Title: LD21442p (scaf6), Drosophila melanogaster

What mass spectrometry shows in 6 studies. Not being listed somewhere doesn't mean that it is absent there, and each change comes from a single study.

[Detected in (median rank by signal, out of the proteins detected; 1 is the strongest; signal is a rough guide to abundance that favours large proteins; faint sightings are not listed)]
  S2R+ cells: rank 2600 of 4200 (1 study)
  prepupa: rank 4300 of 6900 (1 study)

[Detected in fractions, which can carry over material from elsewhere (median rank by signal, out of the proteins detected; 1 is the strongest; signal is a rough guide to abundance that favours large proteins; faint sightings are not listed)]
  embryo, nucleus: rank 870 of 3600 (1 study)
  L2-4 cells, chromatin: rank 1000 of 3400 (1 study)

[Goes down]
  P. entomophila infection (6 h) vs uninfected, in dissected guts of adult male Drosophila melanogaster: 2x (n=5)

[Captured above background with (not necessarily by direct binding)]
  cytosolic V5-TurboID vs lacZ without TurboID, in NeutrAvidin pull-downs of biotinylated proteins from fat body of Drosophila melanogaster larvae 6 h after wing imaginal disc ablation: quantified only in cytosolic V5-TurboID (n=3)